# Drosophila melanogaster Rbcn-3A – Rabconnectin-3A [Q9W425]

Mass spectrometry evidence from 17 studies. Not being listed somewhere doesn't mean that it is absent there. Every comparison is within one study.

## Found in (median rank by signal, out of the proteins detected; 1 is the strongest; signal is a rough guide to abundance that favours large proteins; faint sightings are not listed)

S2R+ cells [#310 of 4200 (1 study)]
head [#510 of 5300 (3 studies, 360 to 950)]
midgut [#630 of 1900 (2 studies, 510 to 750)]
prepupa [#1700 of 6900 (1 study)]
whole body [#1700 of 4900 (2 studies, 1500 to 2000)]
larva [#2200 of 5100 (2 studies, 1300 to 3100)]
testis [#2800 of 5700 (1 study)]

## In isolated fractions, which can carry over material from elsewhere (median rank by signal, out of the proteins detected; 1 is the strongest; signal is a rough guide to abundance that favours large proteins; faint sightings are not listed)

S2 cells, lipid droplets [#350 of 4100 (1 study)]
brain, mitochondria [#250 of 2000 (1 study)]
Kc167 cells, nucleus [#400 of 3600 (1 study)]

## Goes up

fat body of third instar Drosophila melanogaster larvae; POLγ exonuclease-deficient mtDNA mutator vs tamas wild-type control: 2.1x (n=4)
heads of adult Drosophila melanogaster; lgl mutant vs wild type, at 18 h: 2x (n=3)

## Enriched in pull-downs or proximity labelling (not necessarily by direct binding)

streptavidin pull-downs of biotinylated proteins from flies with pan-neuronal expression of TurboID-Rab2; active TurboID-Rab2 Q65L vs inactive TurboID-Rab2 S20N: 2.7x (n=4)
anti-dCoREST pull-downs from nuclear extracts of Drosophila melanogaster S2 cells; anti-dCoREST pull-down vs IgG control: 120x (n=4)
nuclear extracts of Drosophila S2 cells; hangover-FLAG anti-FLAG IP vs untagged control anti-FLAG IP: 3.7x (n=3)